rplM (Large ribosomal subunit protein uL13) in Flavobacterium johnsoniae

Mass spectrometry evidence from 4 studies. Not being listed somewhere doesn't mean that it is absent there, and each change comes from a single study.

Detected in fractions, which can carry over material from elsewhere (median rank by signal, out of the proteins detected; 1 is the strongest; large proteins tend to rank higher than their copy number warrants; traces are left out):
- cultured cells, 50S ribosomal subunits	#19 of 80 (1 study)
- cultured cells, outer membrane	#130 of 1800 (1 study)
- cultured cells, soluble fraction	#230 of 2400 (1 study)
- cultured cells, membranes	#260 of 1700 (2 studies, 150 to 370)
- cultured cells, culture medium	#300 of 1200 (1 study)